**HMG20B (High mobility group 20B), Chlorocebus sabaeus [A0A0D9RFG5]**

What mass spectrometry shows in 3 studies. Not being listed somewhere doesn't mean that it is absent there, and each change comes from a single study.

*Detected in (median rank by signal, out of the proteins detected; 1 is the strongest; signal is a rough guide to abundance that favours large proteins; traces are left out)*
* Vero E6 cells | rank 2200 of 4000 (1 study)
* COS-7 cells | rank 4000 of 7900 (1 study)

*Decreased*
* Vero E6 African green monkey kidney cells | SARS-CoV-2 infection (24 h) vs mock | 1.6× (n=3)